== WD repeat-containing protein 1 (WDR1) in Macaca mulatta ==

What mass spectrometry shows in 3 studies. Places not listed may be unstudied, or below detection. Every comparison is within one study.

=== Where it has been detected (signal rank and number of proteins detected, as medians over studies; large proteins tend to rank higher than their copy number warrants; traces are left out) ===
• spleen; #110 of 6400 (1 study)
• femoral artery; #110 of 3500 (1 study)
• stomach; #180 of 6600 (1 study)
• fallopian tube; #180 of 6400 (1 study)
• aortic arch; #170 of 4800 (1 study)
• femoral vein; #140 of 3300 (1 study)
• thymus; #220 of 6800 (1 study)
• duodenum; #200 of 5900 (1 study)
• carotid artery; #190 of 4500 (1 study)
• cecum; #240 of 6500 (1 study)
• pituitary gland; #290 of 7200 (1 study)
• uterus; #260 of 4800 (1 study)
• adrenal gland; #320 of 7100 (1 study)
• hippocampus; #290 of 5800 (1 study)
• hypothalamus; #300 of 6100 (1 study)
• frontal pole; #310 of 6000 (1 study)
• ileocecum; #290 of 5300 (1 study)
• superior temporal gyrus; #310 of 6000 (1 study)
• supramarginal gyrus; #310 of 6200 (1 study)
• lung; #320 of 6200 (1 study)
• ovary; #270 of 4400 (1 study)
• heart; #270 of 3300 (1 study)
• skin of back; #350 of 5300 (1 study)
• thyroid gland; #390 of 5000 (1 study)
• kidney; #520 of 5900 (1 study)
• facial skin; #410 of 3400 (1 study)
• liver; #510 of 4900 (1 study)
• entorhinal cortex; #280 of 1300 (1 study)
• primary visual cortex; #310 of 1200 (1 study)
• seminal plasma; #370 of 1600 (1 study)
• pancreas; #740 of 5300 (1 study)
• dorsolateral prefrontal cortex; #340 of 1100 (1 study)
• skeletal muscle; #490 of 2000 (1 study)